# Soluble proteome of a Mycobacterium smegmatis nagA deletion mutant compared with wild type

NagA is an N-acetylglucosamine-6-phosphate deacetylase that converts GlcNAc-6-P to glucosamine-6-phosphate. This places it at the junction between recycling of amino sugars released from peptidoglycan and the synthesis of cell wall precursors such as UDP-GlcNAc. A nagA deletion mutant of M. smegmatis mc2155 and its wild-type parent were grown in 7H9 broth, and the soluble fraction of the cell lysate was compared.

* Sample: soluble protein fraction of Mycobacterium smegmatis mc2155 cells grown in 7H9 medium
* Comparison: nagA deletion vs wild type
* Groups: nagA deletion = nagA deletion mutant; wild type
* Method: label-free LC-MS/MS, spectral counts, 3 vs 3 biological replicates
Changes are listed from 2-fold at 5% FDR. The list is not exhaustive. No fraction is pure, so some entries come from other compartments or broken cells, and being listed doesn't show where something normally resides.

Of 1859 proteins tested, 11 were higher and 5 lower in “nagA deletion” than in “wild type”.

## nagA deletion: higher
* MSMEI_4545, acetolactate synthase	9.1-fold
* MSMEI_4989, proline dehydrogenase	8.9-fold
* MSMEG_5650, AMP-dependent synthetase and ligase	8.3-fold
* hybC, Hydrogenase-2, large subunit	4.8-fold
* A0QSA8, ornithine aminotransferase	3.9-fold
* rocA, L-glutamate gamma-semialdehyde dehydrogenase	3.8-fold
* MSMEI_3870, L-lactate 2-monooxygenase	3.2-fold
* MSMEG_4716, biotin carboxylase	2.9-fold
* katG2, Catalase-peroxidase 2	2.1-fold

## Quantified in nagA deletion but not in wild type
* MSMEI_3638, PQQ-dependent dehydrogenase, methanol/ethanol family	3/3 replicates
* MSMEI_1673, Ribulokinase	3/3 replicates

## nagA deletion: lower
* recA, Protein RecA	4.1-fold
* A0R477, Monooxygenase	3.7-fold
* pcnB, Poly(A) polymerase PcnA	3.6-fold

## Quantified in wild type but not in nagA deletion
* MSMEI_1212, Swt1-like HEPN domain-containing protein	3/3 replicates
* MSMEG_2690, DNA translocase FtsK	3/3 replicates

Several enzymes of proline and arginine catabolism are higher in the mutant, including proline dehydrogenase, L-glutamate gamma-semialdehyde dehydrogenase and ornithine aminotransferase. RecA is among the few proteins that are lower. The comparison involves a single deletion strain against its parent, so individual changes could partly reflect strain background as well as the loss of NagA.